PARD3B (Par-3 family cell polarity regulator beta), Sus scrofa

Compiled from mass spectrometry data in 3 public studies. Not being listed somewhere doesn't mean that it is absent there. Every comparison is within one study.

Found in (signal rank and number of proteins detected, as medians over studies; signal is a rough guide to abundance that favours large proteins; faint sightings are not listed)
- glomerulus  rank 450 of 1400 (1 study)
- lung  rank 3100 of 4600 (1 study)
- pancreatic ductal organoids  rank 5400 of 8300 (1 study)